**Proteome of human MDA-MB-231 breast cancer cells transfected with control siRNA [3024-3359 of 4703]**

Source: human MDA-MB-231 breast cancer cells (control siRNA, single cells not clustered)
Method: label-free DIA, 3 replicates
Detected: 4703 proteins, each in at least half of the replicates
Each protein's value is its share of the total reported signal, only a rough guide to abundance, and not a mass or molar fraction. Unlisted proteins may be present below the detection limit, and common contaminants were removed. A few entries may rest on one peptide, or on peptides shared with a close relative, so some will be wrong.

| Rank | Gene name | Protein name | Amount (ppm) | Found in |
| --- | --- | --- | --- | --- |
| 3024 | HMGA2 | High mobility group protein HMGI-C | 31 | 3/3 |
| 3025 | CTSC | Dipeptidyl peptidase 1 | 31 | 3/3 |
| 3026 | GET4 | Golgi to ER traffic protein 4 homolog | 31 | 3/3 |
| 3027 | POLD2 | DNA polymerase delta subunit 2 | 31 | 3/3 |
| 3028 | CUSTOS | Protein CUSTOS | 31 | 3/3 |
| 3029 | EVA1A | Protein eva-1 homolog A | 31 | 3/3 |
| 3030 | HEATR3 | HEAT repeat-containing protein 3 | 31 | 3/3 |
| 3031 | TRIR | Telomerase RNA component interacting RNase | 31 | 3/3 |
| 3032 | STRN4 | Striatin-4 | 30 | 3/3 |
| 3033 | CCDC90B | Coiled-coil domain-containing protein 90B, mitochondrial | 30 | 3/3 |
| 3034 | STX3 | Syntaxin-3 | 30 | 3/3 |
| 3035 | MOSPD2 | Motile sperm domain-containing protein 2 | 30 | 3/3 |
| 3036 | GEMIN5 | Gem-associated protein 5 | 30 | 3/3 |
| 3037 | MRPS18C | Small ribosomal subunit protein bS18m | 30 | 3/3 |
| 3038 | MORF4L1 | Mortality factor 4-like protein 1 | 30 | 3/3 |
| 3039 | TMEM201 | Transmembrane protein 201 | 30 | 3/3 |
| 3040 | DDX49 | Probable ATP-dependent RNA helicase DDX49 | 30 | 3/3 |
| 3041 | RRM1 | Ribonucleoside-diphosphate reductase large subunit | 30 | 3/3 |
| 3042 | BRWD1 | Bromodomain and WD repeat-containing protein 1 | 30 | 3/3 |
| 3043 | FOXRED1 | FAD-dependent oxidoreductase domain-containing protein 1 | 30 | 3/3 |
| 3044 | CAPN7 | Calpain-7 | 30 | 3/3 |
| 3045 | HERC4 | Probable E3 ubiquitin-protein ligase HERC4 | 30 | 3/3 |
| 3046 | RAB29 | Ras-related protein Rab-7L1 | 30 | 3/3 |
| 3047 | TMCC3 | Transmembrane and coiled-coil domain protein 3 | 30 | 3/3 |
| 3048 | CDKAL1 | Threonylcarbamoyladenosine tRNA methylthiotransferase | 30 | 3/3 |
| 3049 | CDK6 | Cyclin-dependent kinase 6 | 30 | 3/3 |
| 3050 | MT-ND6 | NADH-ubiquinone oxidoreductase chain 6 | 30 | 3/3 |
| 3051 | ZNF593 | Zinc finger protein 593 | 30 | 3/3 |
| 3052 | ERMP1 | Endoplasmic reticulum metallopeptidase 1 | 30 | 3/3 |
| 3053 | PCM1 | Pericentriolar material 1 protein | 30 | 3/3 |
| 3054 | WDR74 | WD repeat-containing protein 74 | 30 | 3/3 |
| 3055 | SIL1 | Nucleotide exchange factor SIL1 | 30 | 3/3 |
| 3056 | CHAMP1 | Chromosome alignment-maintaining phosphoprotein 1 | 30 | 3/3 |
| 3057 | RPRD1A | Regulation of nuclear pre-mRNA domain-containing protein 1A | 30 | 3/3 |
| 3058 | UGCG | Ceramide glucosyltransferase | 30 | 3/3 |
| 3059 | RPP25 | Ribonuclease P protein subunit p25 | 30 | 3/3 |
| 3060 | EDEM3 | ER degradation-enhancing alpha-mannosidase-like protein 3 | 30 | 3/3 |
| 3061 | PON2 | Serum paraoxonase/arylesterase 2 | 30 | 3/3 |
| 3062 | CARHSP1 | Calcium-regulated heat-stable protein 1 | 30 | 3/3 |
| 3063 | WAPL | Wings apart-like protein homolog | 30 | 3/3 |
| 3064 | MFSD8 | Major facilitator superfamily domain-containing protein 8 | 30 | 3/3 |
| 3065 | DHRS1 | Dehydrogenase/reductase SDR family member 1 | 30 | 3/3 |
| 3066 | MFSD1 | Lysosomal dipeptide transporter MFSD1 | 30 | 3/3 |
| 3067 | GBP1 | Guanylate-binding protein 1 | 30 | 3/3 |
| 3068 | PFDN5 | Prefoldin subunit 5 | 30 | 3/3 |
| 3069 | POLD3 | DNA polymerase delta subunit 3 | 30 | 3/3 |
| 3070 | PLPP2 | Phospholipid phosphatase 2 | 29 | 3/3 |
| 3071 | CCDC51 | Mitochondrial potassium channel | 29 | 3/3 |
| 3072 | PIP4K2A | Phosphatidylinositol 5-phosphate 4-kinase type-2 alpha | 29 | 3/3 |
| 3073 | CCNH | Cyclin-H | 29 | 3/3 |
| 3074 | GINM1 | Glycoprotein integral membrane protein 1 | 29 | 3/3 |
| 3075 | DLGAP5 | Disks large-associated protein 5 | 29 | 3/3 |
| 3076 | UNC45A | Protein unc-45 homolog A | 29 | 3/3 |
| 3077 | RPS6KA3 | Ribosomal protein S6 kinase alpha-3 | 29 | 3/3 |
| 3078 | ABCC4 | ATP-binding cassette sub-family C member 4 | 29 | 3/3 |
| 3079 | CORO7 | Coronin-7 | 29 | 3/3 |
| 3080 | IFITM3 | Interferon-induced transmembrane protein 3 | 29 | 3/3 |
| 3081 | BUD13 | BUD13 homolog | 29 | 3/3 |
| 3082 | COX11 | Cytochrome c oxidase assembly protein COX11, mitochondrial | 29 | 3/3 |
| 3083 | ERAL1 | GTPase Era, mitochondrial | 29 | 3/3 |
| 3084 | APP | Amyloid-beta precursor protein | 29 | 3/3 |
| 3085 | RANBP9 | Ran-binding protein 9 | 29 | 3/3 |
| 3086 | NACAD | NAC-alpha domain-containing protein 1 | 29 | 2/3 |
| 3087 | NCKAP1 | Nck-associated protein 1 | 29 | 3/3 |
| 3088 | UBIAD1 | UbiA prenyltransferase domain-containing protein 1 | 29 | 3/3 |
| 3089 | SFXN2 | Sideroflexin-2 | 29 | 3/3 |
| 3090 | UTRN | Utrophin | 29 | 3/3 |
| 3091 | ATP6AP2 | Renin receptor | 29 | 3/3 |
| 3092 | GRB2 | Growth factor receptor-bound protein 2 | 29 | 3/3 |
| 3093 | SLC5A6 | Sodium-dependent multivitamin transporter | 29 | 3/3 |
| 3094 | ANKRD17 | Ankyrin repeat domain-containing protein 17 | 29 | 3/3 |
| 3095 | CYBRD1 | Plasma membrane ascorbate-dependent reductase CYBRD1 | 29 | 3/3 |
| 3096 | RGPD1 | RANBP2-like and GRIP domain-containing protein 1 | 29 | 3/3 |
| 3097 | UGT8 | 2-hydroxyacylsphingosine 1-beta-galactosyltransferase | 29 | 3/3 |
| 3098 | ARMC10 | Armadillo repeat-containing protein 10 | 29 | 3/3 |
| 3099 | RIDA | 2-iminobutanoate/2-iminopropanoate deaminase | 29 | 3/3 |
| 3100 | ACOX3 | Peroxisomal acyl-coenzyme A oxidase 3 | 29 | 3/3 |
| 3101 | PNPO | Pyridoxine-5'-phosphate oxidase | 29 | 3/3 |
| 3102 | GPRC5C | G-protein coupled receptor family C group 5 member C | 29 | 3/3 |
| 3103 | MED6 | Mediator of RNA polymerase II transcription subunit 6 | 29 | 3/3 |
| 3104 | TNFAIP2 | Tumor necrosis factor alpha-induced protein 2 | 29 | 3/3 |
| 3105 | GALE | UDP-glucose 4-epimerase | 29 | 3/3 |
| 3106 | GSPT2 | Eukaryotic peptide chain release factor GTP-binding subunit ERF3B | 29 | 3/3 |
| 3107 | H6PD | GDH/6PGL endoplasmic bifunctional protein | 29 | 3/3 |
| 3108 | SYMPK | Symplekin | 29 | 3/3 |
| 3109 | DNAAF5 | Dynein axonemal assembly factor 5 | 29 | 3/3 |
| 3110 | MFN1 | Mitofusin-1 | 29 | 3/3 |
| 3111 | CPNE8 | Copine-8 | 29 | 3/3 |
| 3112 | ADD1 | Alpha-adducin | 29 | 3/3 |
| 3113 | ATP2B3 | Plasma membrane calcium-transporting ATPase 3 | 29 | 3/3 |
| 3114 | LRWD1 | Leucine-rich repeat and WD repeat-containing protein 1 | 29 | 3/3 |
| 3115 | SMARCC2 | SWI/SNF complex subunit SMARCC2 | 29 | 3/3 |
| 3116 | SPINT2 | Kunitz-type protease inhibitor 2 | 29 | 3/3 |
| 3117 | GTF2H4 | General transcription factor IIH subunit 4 | 29 | 3/3 |
| 3118 | PPP3R2 | Calcineurin subunit B type 2 | 29 | 3/3 |
| 3119 | PPP4R2 | Serine/threonine-protein phosphatase 4 regulatory subunit 2 | 29 | 3/3 |
| 3120 | OGA | Protein O-GlcNAcase | 29 | 3/3 |
| 3121 | TGFBR1 | TGF-beta receptor type-1 | 29 | 3/3 |
| 3122 | NUDT16L1 | Tudor-interacting repair regulator protein | 29 | 3/3 |
| 3123 | L1CAM | Neural cell adhesion molecule L1 | 29 | 3/3 |
| 3124 | PDXK | Pyridoxal kinase | 29 | 3/3 |
| 3125 | ARF5 | ADP-ribosylation factor 5 | 28 | 3/3 |
| 3126 | VIRMA | Protein virilizer homolog | 28 | 3/3 |
| 3127 | EPS15 | Epidermal growth factor receptor substrate 15 | 28 | 3/3 |
| 3128 | LRRC57 | Leucine-rich repeat-containing protein 57 | 28 | 3/3 |
| 3129 | ATP6V1F | V-type proton ATPase subunit F | 28 | 3/3 |
| 3130 | MPRIP | Myosin phosphatase Rho-interacting protein | 28 | 3/3 |
| 3131 | DNAJC1 | DnaJ homolog subfamily C member 1 | 28 | 3/3 |
| 3132 | NFKB1 | Nuclear factor NF-kappa-B p105 subunit | 28 | 3/3 |
| 3133 | DDX60 | Probable ATP-dependent RNA helicase DDX60 | 28 | 3/3 |
| 3134 | INTS5 | Integrator complex subunit 5 | 28 | 3/3 |
| 3135 | MYH14 | Myosin-14 | 28 | 3/3 |
| 3136 | MRPL42 | Large ribosomal subunit protein mL42 | 28 | 3/3 |
| 3137 | RABGGTA | Geranylgeranyl transferase type-2 subunit alpha | 28 | 3/3 |
| 3138 | GPR107 | Protein GPR107 | 28 | 3/3 |
| 3139 | POLR1E | DNA-directed RNA polymerase I subunit RPA49 | 28 | 3/3 |
| 3140 | CA12 | Carbonic anhydrase 12 | 28 | 3/3 |
| 3141 | SIN3B | Paired amphipathic helix protein Sin3b | 28 | 3/3 |
| 3142 | RABGAP1 | Rab GTPase-activating protein 1 | 28 | 3/3 |
| 3143 | C3 | Complement C3 | 28 | 3/3 |
| 3144 | ARHGAP17 | Rho GTPase-activating protein 17 | 28 | 3/3 |
| 3145 | RNASEH2A | Ribonuclease H2 subunit A | 28 | 3/3 |
| 3146 | PARS2 | Probable proline--tRNA ligase, mitochondrial | 28 | 3/3 |
| 3147 | GNPAT | Dihydroxyacetone phosphate acyltransferase | 28 | 3/3 |
| 3148 | DDX52 | Probable ATP-dependent RNA helicase DDX52 | 28 | 3/3 |
| 3149 | GOLGA5 | Golgin subfamily A member 5 | 28 | 3/3 |
| 3150 | PFN2 | Profilin-2 | 28 | 3/3 |
| 3151 | SDR16C5 | Epidermal retinol dehydrogenase 2 | 28 | 3/3 |
| 3152 | BCAP29 | B-cell receptor-associated protein 29 | 28 | 3/3 |
| 3153 | TASOR | Protein TASOR | 28 | 3/3 |
| 3154 | PGM3 | Phosphoacetylglucosamine mutase | 28 | 3/3 |
| 3155 | YKT6 | Synaptobrevin homolog YKT6 | 28 | 3/3 |
| 3156 | EPN1 | Epsin-1 | 28 | 3/3 |
| 3157 | CHMP2A | Charged multivesicular body protein 2a | 28 | 3/3 |
| 3158 | PIP4P1 | Type 1 phosphatidylinositol 4,5-bisphosphate 4-phosphatase | 28 | 3/3 |
| 3159 | FARS2 | Phenylalanine--tRNA ligase, mitochondrial | 28 | 3/3 |
| 3160 | RUSF1 | RUS family member 1 | 28 | 3/3 |
| 3161 | CBX8 | Chromobox protein homolog 8 | 28 | 3/3 |
| 3162 | TMEM63A | Mechanosensitive cation channel TMEM63A | 28 | 3/3 |
| 3163 | NARS2 | Asparaginyl-tRNA synthetase | 28 | 3/3 |
| 3164 | CLASP2 | CLIP-associating protein 2 | 28 | 3/3 |
| 3165 | RTCA | RNA 3'-terminal phosphate cyclase | 28 | 3/3 |
| 3166 | SEPHS1 | Selenide, water dikinase 1 | 27 | 3/3 |
| 3167 | PSMG1 | Proteasome assembly chaperone 1 | 27 | 3/3 |
| 3168 | SNTB1 | Beta-1-syntrophin | 27 | 3/3 |
| 3169 | PTGR1 | Prostaglandin reductase 1 | 27 | 3/3 |
| 3170 | HLA-DPB1 | HLA class II histocompatibility antigen, DP beta 1 chain | 27 | 3/3 |
| 3171 | DCPS | m7GpppX diphosphatase | 27 | 3/3 |
| 3172 | AKAP8L | A-kinase anchor protein 8-like | 27 | 3/3 |
| 3173 | TCAF1 | TRPM8 channel-associated factor 1 | 27 | 3/3 |
| 3174 | MAP7D1 | MAP7 domain-containing protein 1 | 27 | 3/3 |
| 3175 | PTPRA | Receptor-type tyrosine-protein phosphatase alpha | 27 | 3/3 |
| 3176 | POLR1B | DNA-directed RNA polymerase I subunit RPA2 | 27 | 3/3 |
| 3177 | SLC25A46 | Mitochondrial outer membrane protein SLC25A46 | 27 | 3/3 |
| 3178 | DNMBP | Dynamin-binding protein | 27 | 3/3 |
| 3179 | PPID | Peptidyl-prolyl cis-trans isomerase D | 27 | 3/3 |
| 3180 | PSPH | Phosphoserine phosphatase | 27 | 3/3 |
| 3181 | COG4 | Conserved oligomeric Golgi complex subunit 4 | 27 | 3/3 |
| 3182 | SCYL1 | N-terminal kinase-like protein | 27 | 3/3 |
| 3183 | NRBP1 | Nuclear receptor-binding protein | 27 | 3/3 |
| 3184 | TRIM32 | E3 ubiquitin-protein ligase TRIM32 | 27 | 3/3 |
| 3185 | ADPRS | ADP-ribosylhydrolase ARH3 | 27 | 3/3 |
| 3186 | RPUSD3 | Mitochondrial mRNA pseudouridine synthase RPUSD3 | 27 | 3/3 |
| 3187 | CNOT9 | CCR4-NOT transcription complex subunit 9 | 27 | 3/3 |
| 3188 | TNFRSF21 | Tumor necrosis factor receptor superfamily member 21 | 27 | 3/3 |
| 3189 | CALCOCO2 | Calcium-binding and coiled-coil domain-containing protein 2 | 27 | 3/3 |
| 3190 | POLR2J3 | DNA-directed RNA polymerase II subunit RPB11-b2 | 27 | 3/3 |
| 3191 | PFKM | ATP-dependent 6-phosphofructokinase, muscle type | 27 | 3/3 |
| 3192 | DHPS | Deoxyhypusine synthase | 27 | 3/3 |
| 3193 | PPP2R1B | Serine/threonine-protein phosphatase 2A 65 kDa regulatory subunit A beta isoform | 27 | 3/3 |
| 3194 | UBE2S | Ubiquitin-conjugating enzyme E2 S | 27 | 3/3 |
| 3195 | BET1L | BET1-like protein | 27 | 3/3 |
| 3196 | RRAD | GTP-binding protein RAD | 27 | 3/3 |
| 3197 | WARS2 | Tryptophan--tRNA ligase, mitochondrial | 27 | 3/3 |
| 3198 | ARFIP2 | Arfaptin-2 | 27 | 3/3 |
| 3199 | REEP3 | Receptor expression-enhancing protein 3 | 27 | 3/3 |
| 3200 | BAIAP2 | BAR/IMD domain-containing adapter protein 2 | 27 | 3/3 |
| 3201 | PAM16 | Mitochondrial import inner membrane translocase subunit TIM16 | 27 | 3/3 |
| 3202 | GRN | Progranulin | 27 | 3/3 |
| 3203 | SCAMP4 | Secretory carrier-associated membrane protein 4 | 27 | 3/3 |
| 3204 | QRICH1 | Transcriptional regulator QRICH1 | 27 | 3/3 |
| 3205 | POU2F2 | POU domain, class 2, transcription factor 2 | 27 | 3/3 |
| 3206 | SPG21 | Maspardin | 27 | 3/3 |
| 3207 | MAN2B1 | Lysosomal alpha-mannosidase | 27 | 3/3 |
| 3208 | GYS1 | Glycogen [starch] synthase, muscle | 27 | 3/3 |
| 3209 | FN1 | Fibronectin | 27 | 3/3 |
| 3210 | RAP1GDS1 | Rap1 GTPase-GDP dissociation stimulator 1 | 27 | 3/3 |
| 3211 | SPAG9 | C-Jun-amino-terminal kinase-interacting protein 4 | 27 | 3/3 |
| 3212 | TMEM41A | Transmembrane protein 41A | 27 | 3/3 |
| 3213 | EIF2B3 | Translation initiation factor eIF2B subunit gamma | 27 | 3/3 |
| 3214 | ISCA2 | Iron-sulfur cluster assembly 2 homolog, mitochondrial | 27 | 3/3 |
| 3215 | NCBP2AS2 | Protein NCBP2AS2 | 27 | 3/3 |
| 3216 | YIPF5 | Protein YIPF5 | 27 | 3/3 |
| 3217 | SNX1 | Sorting nexin-1 | 27 | 3/3 |
| 3218 | CDKN2AIP | CDKN2A-interacting protein | 26 | 3/3 |
| 3219 | SYNPO | Synaptopodin | 26 | 3/3 |
| 3220 | PPP2R5C | Serine/threonine-protein phosphatase 2A 56 kDa regulatory subunit gamma isoform | 26 | 3/3 |
| 3221 | GUF1 | Translation factor GUF1, mitochondrial | 26 | 3/3 |
| 3222 | INTS13 | Integrator complex subunit 13 | 26 | 3/3 |
| 3223 | CENPV | Centromere protein V | 26 | 3/3 |
| 3224 | CLASP1 | CLIP-associating protein 1 | 26 | 3/3 |
| 3225 | NIPSNAP1 | Protein NipSnap homolog 1 | 26 | 3/3 |
| 3226 | FOSL1 | Fos-related antigen 1 | 26 | 3/3 |
| 3227 | ABHD5 | 1-acylglycerol-3-phosphate O-acyltransferase ABHD5 | 26 | 3/3 |
| 3228 | CCNL2 | Cyclin-L2 | 26 | 3/3 |
| 3229 | PI4KA | Phosphatidylinositol 4-kinase alpha | 26 | 3/3 |
| 3230 | AATF | Protein AATF | 26 | 3/3 |
| 3231 | PPWD1 | Peptidylprolyl isomerase domain and WD repeat-containing protein 1 | 26 | 3/3 |
| 3232 | PRPS1 | Ribose-phosphate pyrophosphokinase 1 | 26 | 3/3 |
| 3233 | CREG1 | Protein CREG1 | 26 | 3/3 |
| 3234 | GPKOW | G-patch domain and KOW motifs-containing protein | 26 | 3/3 |
| 3235 | NSL1 | Kinetochore-associated protein NSL1 homolog | 26 | 3/3 |
| 3236 | MAIP1 | m-AAA protease-interacting protein 1, mitochondrial | 26 | 3/3 |
| 3237 | LRRC8E | Volume-regulated anion channel subunit LRRC8E | 26 | 3/3 |
| 3238 | TMEM179B | Transmembrane protein 179B | 26 | 3/3 |
| 3239 | TBC1D23 | TBC1 domain family member 23 | 26 | 3/3 |
| 3240 | ZDHHC6 | Palmitoyltransferase ZDHHC6 | 26 | 3/3 |
| 3241 | NUTF2 | Nuclear transport factor 2 | 26 | 3/3 |
| 3242 | SHTN1 | Shootin-1 | 26 | 3/3 |
| 3243 | CTDSPL2 | CTD small phosphatase-like protein 2 | 26 | 3/3 |
| 3244 | ASH2L | Set1/Ash2 histone methyltransferase complex subunit ASH2 | 26 | 3/3 |
| 3245 | DNPH1 | 5-hydroxymethyl-dUMP N-hydrolase | 26 | 3/3 |
| 3246 | MLLT1 | Protein ENL | 26 | 3/3 |
| 3247 | PAXX | Protein PAXX | 26 | 3/3 |
| 3248 | SMURF1 | E3 ubiquitin-protein ligase SMURF1 | 26 | 3/3 |
| 3249 | STX10 | Syntaxin-10 | 26 | 3/3 |
| 3250 | VTA1 | Vacuolar protein sorting-associated protein VTA1 homolog | 26 | 3/3 |
| 3251 | C1GALT1 | Glycoprotein-N-acetylgalactosamine 3-beta-galactosyltransferase 1 | 26 | 3/3 |
| 3252 | CUL3 | Cullin-3 | 26 | 3/3 |
| 3253 | POM121C | Nuclear envelope pore membrane protein POM 121C | 26 | 3/3 |
| 3254 | ORC3 | Origin recognition complex subunit 3 | 26 | 3/3 |
| 3255 | ENSA | Alpha-endosulfine | 26 | 3/3 |
| 3256 | CLNS1A | Methylosome subunit pICln | 26 | 3/3 |
| 3257 | DIDO1 | Death-inducer obliterator 1 | 26 | 3/3 |
| 3258 | UBE3A | Ubiquitin-protein ligase E3A | 26 | 3/3 |
| 3259 | RAVER1 | Ribonucleoprotein PTB-binding 1 | 26 | 3/3 |
| 3260 | UTP25 | U3 small nucleolar RNA-associated protein 25 homolog | 26 | 3/3 |
| 3261 | NBN | Nibrin | 26 | 3/3 |
| 3262 | ACAD8 | Isobutyryl-CoA dehydrogenase, mitochondrial | 26 | 3/3 |
| 3263 | GNA15 | Guanine nucleotide-binding protein subunit alpha-15 | 26 | 3/3 |
| 3264 | ORAI1 | Calcium release-activated calcium channel protein 1 | 26 | 3/3 |
| 3265 | TFB1M | Dimethyladenosine transferase 1, mitochondrial | 26 | 3/3 |
| 3266 | ARMC1 | Armadillo repeat-containing protein 1 | 26 | 3/3 |
| 3267 | SDF2 | Stromal cell-derived factor 2 | 26 | 3/3 |
| 3268 | GOLIM4 | Golgi integral membrane protein 4 | 26 | 3/3 |
| 3269 | PIN1 | Peptidyl-prolyl cis-trans isomerase NIMA-interacting 1 | 26 | 3/3 |
| 3270 | INTS3 | Integrator complex subunit 3 | 26 | 3/3 |
| 3271 | RIOX2 | Ribosomal oxygenase 2 | 26 | 3/3 |
| 3272 | SYAP1 | Synapse-associated protein 1 | 26 | 3/3 |
| 3273 | VCPIP1 | Deubiquitinating protein VCPIP1 | 26 | 3/3 |
| 3274 | ATP6V1H | V-type proton ATPase subunit H | 26 | 3/3 |
| 3275 | DLGAP4 | Disks large-associated protein 4 | 26 | 3/3 |
| 3276 | CUX1 | Protein CASP | 26 | 3/3 |
| 3277 | FUNDC2 | FUN14 domain-containing protein 2 | 26 | 3/3 |
| 3278 | IFNGR1 | Interferon gamma receptor 1 | 26 | 3/3 |
| 3279 | SNX27 | Sorting nexin-27 | 26 | 3/3 |
| 3280 | PGGHG | Protein-glucosylgalactosylhydroxylysine glucosidase | 26 | 3/3 |
| 3281 | RPL37 | Large ribosomal subunit protein eL37 | 26 | 3/3 |
| 3282 | OXCT1 | Succinyl-CoA:3-ketoacid coenzyme A transferase 1, mitochondrial | 26 | 3/3 |
| 3283 | UBQLN4 | Ubiquilin-4 | 25 | 3/3 |
| 3284 | RAB12 | Ras-related protein Rab-12 | 25 | 3/3 |
| 3285 | GTF2H2C | General transcription factor IIH subunit 2-like protein | 25 | 3/3 |
| 3286 | MEPCE | 7SK snRNA methylphosphate capping enzyme | 25 | 3/3 |
| 3287 | CDC40 | Pre-mRNA-processing factor 17 | 25 | 3/3 |
| 3288 | ULBP2 | UL16-binding protein 2 | 25 | 3/3 |
| 3289 | ATP6V0A2 | V-type proton ATPase 116 kDa subunit a 2 | 25 | 3/3 |
| 3290 | RBMX2 | RNA-binding motif protein, X-linked 2 | 25 | 3/3 |
| 3291 | MRPS25 | Small ribosomal subunit protein mS25 | 25 | 3/3 |
| 3292 | TRAPPC5 | Trafficking protein particle complex subunit 5 | 25 | 3/3 |
| 3293 | PHLDA1 | Pleckstrin homology-like domain family A member 1 | 25 | 3/3 |
| 3294 | USE1 | Vesicle transport protein USE1 | 25 | 3/3 |
| 3295 | PRKAG1 | 5'-AMP-activated protein kinase subunit gamma-1 | 25 | 3/3 |
| 3296 | ACADS | Short-chain specific acyl-CoA dehydrogenase, mitochondrial | 25 | 3/3 |
| 3297 | EIF2B4 | Translation initiation factor eIF2B subunit delta | 25 | 3/3 |
| 3298 | PEDS1 | Plasmanylethanolamine desaturase 1 | 25 | 3/3 |
| 3299 | DCBLD2 | Discoidin, CUB and LCCL domain-containing protein 2 | 25 | 3/3 |
| 3300 | ENPP1 | Ectonucleotide pyrophosphatase/phosphodiesterase family member 1 | 25 | 3/3 |
| 3301 | TOMM20 | Mitochondrial import receptor subunit TOM20 homolog | 25 | 3/3 |
| 3302 | ATOX1 | Copper transport protein ATOX1 | 25 | 3/3 |
| 3303 | FMC1 | Protein FMC1 homolog | 25 | 3/3 |
| 3304 | SMAP | Small acidic protein | 25 | 3/3 |
| 3305 | NEMP1 | Nuclear envelope integral membrane protein 1 | 25 | 3/3 |
| 3306 | MNAT1 | CDK-activating kinase assembly factor MAT1 | 25 | 3/3 |
| 3307 | GOPC | Golgi-associated PDZ and coiled-coil motif-containing protein | 25 | 3/3 |
| 3308 | ELMOD2 | ELMO domain-containing protein 2 | 25 | 3/3 |
| 3309 | OTUB2 | Ubiquitin thioesterase OTUB2 | 25 | 3/3 |
| 3310 | TBCE | Tubulin-specific chaperone E | 25 | 3/3 |
| 3311 | DYNLL2 | Dynein light chain 2, cytoplasmic | 25 | 3/3 |
| 3312 | FAM114A2 | Protein FAM114A2 | 25 | 3/3 |
| 3313 | LCN2 | Neutrophil gelatinase-associated lipocalin | 25 | 3/3 |
| 3314 | CIT | Citron Rho-interacting kinase | 25 | 3/3 |
| 3315 | CEP43 | Centrosomal protein 43 | 25 | 3/3 |
| 3316 | TRAF2 | TNF receptor-associated factor 2 | 25 | 3/3 |
| 3317 | POLRMT | DNA-directed RNA polymerase, mitochondrial | 25 | 3/3 |
| 3318 | ERGIC3 | Endoplasmic reticulum-Golgi intermediate compartment protein 3 | 25 | 3/3 |
| 3319 | MFAP1 | Microfibrillar-associated protein 1 | 25 | 3/3 |
| 3320 | MED15 | Mediator of RNA polymerase II transcription subunit 15 | 25 | 3/3 |
| 3321 | SCRN1 | Secernin-1 | 25 | 3/3 |
| 3322 | THOC7 | THO complex subunit 7 | 25 | 3/3 |
| 3323 | SEC24B | Protein transport protein Sec24B | 25 | 3/3 |
| 3324 | LDAH | Lipid droplet-associated hydrolase | 25 | 3/3 |
| 3325 | TMEM9 | Proton-transporting V-type ATPase complex assembly regulator TMEM9 | 25 | 3/3 |
| 3326 | CIAO2A | Cytosolic iron-sulfur assembly component 2A | 25 | 3/3 |
| 3327 | STOM | Stomatin | 25 | 3/3 |
| 3328 | YTHDF2 | YTH domain-containing family protein 2 | 25 | 3/3 |
| 3329 | DAXX | Death domain-associated protein 6 | 25 | 3/3 |
| 3330 | HAUS8 | HAUS augmin-like complex subunit 8 | 25 | 3/3 |
| 3331 | USP15 | Ubiquitin carboxyl-terminal hydrolase 15 | 25 | 3/3 |
| 3332 | HGSNAT | Heparan-alpha-glucosaminide N-acetyltransferase | 25 | 3/3 |
| 3333 | B3GAT3 | Galactosylgalactosylxylosylprotein 3-beta-glucuronosyltransferase 3 | 25 | 3/3 |
| 3334 | GSK3A | Glycogen synthase kinase-3 alpha | 25 | 3/3 |
| 3335 | LENG8 | Leukocyte receptor cluster member 8 | 25 | 3/3 |
| 3336 | ZC3H14 | Zinc finger CCCH domain-containing protein 14 | 25 | 3/3 |
| 3337 | KIDINS220 | Kinase D-interacting substrate of 220 kDa | 25 | 3/3 |
| 3338 | CDCA3 | Cell division cycle-associated protein 3 | 25 | 3/3 |
| 3339 | GALNT1 | Polypeptide N-acetylgalactosaminyltransferase 1 | 25 | 3/3 |
| 3340 | BID | BH3-interacting domain death agonist | 25 | 3/3 |
| 3341 | IPO11 | Importin-11 | 24 | 3/3 |
| 3342 | ABCB10 | ATP-binding cassette sub-family B member 10, mitochondrial | 24 | 3/3 |
| 3343 | BRCC3 | Lys-63-specific deubiquitinase BRCC36 | 24 | 3/3 |
| 3344 | MOB4 | MOB-like protein phocein | 24 | 3/3 |
| 3345 | NFATC2 | Nuclear factor of activated T-cells, cytoplasmic 2 | 24 | 3/3 |
| 3346 | GLT8D1 | Glycosyltransferase 8 domain-containing protein 1 | 24 | 3/3 |
| 3347 | GTF3C1 | General transcription factor 3C polypeptide 1 | 24 | 3/3 |
| 3348 | TACSTD2 | Tumor-associated calcium signal transducer 2 | 24 | 3/3 |
| 3349 | DDX19A | ATP-dependent RNA helicase DDX19A | 24 | 3/3 |
| 3350 | CARS2 | Probable cysteine--tRNA ligase, mitochondrial | 24 | 3/3 |
| 3351 | TMEM164 | Transmembrane protein 164 | 24 | 3/3 |
| 3352 | SIRT2 | NAD-dependent protein deacetylase sirtuin-2 | 24 | 3/3 |
| 3353 | NCDN | Neurochondrin | 24 | 3/3 |
| 3354 | XRCC1 | DNA repair protein XRCC1 | 24 | 3/3 |
| 3355 | NME3 | Nucleoside diphosphate kinase 3 | 24 | 3/3 |
| 3356 | PTMS | Parathymosin | 24 | 3/3 |
| 3357 | MICA | MHC class I polypeptide-related sequence A | 24 | 3/3 |
| 3358 | DNAJC21 | DnaJ homolog subfamily C member 21 | 24 | 3/3 |
| 3359 | MICU2 | Calcium uptake protein 2, mitochondrial | 24 | 3/3 |